## Arabidopsis thaliana CLAMT – Carlactonoate CLA methyltransferase

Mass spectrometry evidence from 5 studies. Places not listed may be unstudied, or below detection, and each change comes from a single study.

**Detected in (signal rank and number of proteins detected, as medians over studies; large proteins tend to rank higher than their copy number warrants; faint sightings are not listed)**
• seedling — #3300 of 5800 (1 study)
• whole plant — #6800 of 10000 (1 study)

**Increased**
• ciaf1-1 mutant vs wild type Col-0 [leaves of mature rosette of Arabidopsis thaliana]: 1.5-fold (n=2)
• nitrogen starvation vs control with nitrogen, in atg5 knockout [Arabidopsis thaliana plants]: 4.4-fold (n=4)
• carbon starvation vs control with carbon, in atg7 knockout [Arabidopsis thaliana plants]: quantified only in atg7 carbon starvation (n=4)
• nitrogen starvation vs control with nitrogen, in atg7 knockout [Arabidopsis thaliana plants]: 2.8-fold (n=4)
• nitrogen starvation vs control with nitrogen, in atg8 nine-gene mutant [Arabidopsis thaliana plants]: 3.7-fold (n=4)

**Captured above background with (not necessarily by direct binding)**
• BIN2-YFP-TurboID vs YFP-YFP-TurboID proximity labeling [transgenic Arabidopsis thaliana seedlings expressing TurboID fusions, grown 16 days on 14N or 15N medium]: 3.8-fold (n=2)